Sec22a, Vesicle-trafficking protein SEC22a, Rattus norvegicus

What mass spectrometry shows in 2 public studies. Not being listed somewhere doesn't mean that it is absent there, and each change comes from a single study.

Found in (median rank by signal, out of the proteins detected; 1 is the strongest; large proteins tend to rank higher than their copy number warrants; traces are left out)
  INS-1E cells  no. 6300 of 10000 (1 study)

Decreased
  membrane-enriched fraction of rat L6 myoblast cell line differentiated into myotubes; 7-day myotubes vs undifferentiated myoblasts: 1.4x (n=3)

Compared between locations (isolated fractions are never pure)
  Rattus norvegicus INS-1E cells; membrane fraction vs total lysate: 1.7x higher (n=3)